MAF19.16 (At5g61220), Arabidopsis thaliana

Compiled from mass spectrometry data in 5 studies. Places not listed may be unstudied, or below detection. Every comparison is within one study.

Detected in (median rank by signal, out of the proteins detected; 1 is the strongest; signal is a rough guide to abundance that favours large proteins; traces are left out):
• whole plant | #2300 of 10000 (1 study)
• seed | #2600 of 7800 (1 study)
• seedling | #4700 of 6800 (1 study)

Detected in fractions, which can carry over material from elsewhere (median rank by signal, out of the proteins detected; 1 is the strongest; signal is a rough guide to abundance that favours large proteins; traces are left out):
• cell suspension culture, soluble fraction | #1400 of 6000 (1 study)
• seed, polysomes | #1800 of 6400 (1 study)

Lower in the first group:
• Cvi-0 vs Col-0, imbibed seeds, monosomal fraction [seeds of Arabidopsis thaliana accession Cvi-0 vs seeds of Arabidopsis thaliana accession Col-0]: 2.5-fold (n=3)